Plasmodium berghei 40S ribosomal protein S3, putative (PBANKA_1329300)

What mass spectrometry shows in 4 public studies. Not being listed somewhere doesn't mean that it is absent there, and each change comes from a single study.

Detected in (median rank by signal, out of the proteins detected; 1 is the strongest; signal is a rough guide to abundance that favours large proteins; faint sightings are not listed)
• zygotes; #140 of 1200 (1 study)
• schizonts; #330 of 1800 (1 study)
• salivary gland (Anopheles gambiae with Plasmodium berghei); #1300 of 3000 (1 study)

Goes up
• Plasmodium berghei infection vs uninfected, in salivary glands of adult female Anopheles gambiae mosquitoes: quantified only in P. berghei infected (n=3)

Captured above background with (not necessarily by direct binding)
• mCherry-PP1c pull-down vs wild-type control pull-down, in anti-RFP pull-downs from Plasmodium berghei ANKA schizonts: 3.1x (n=5)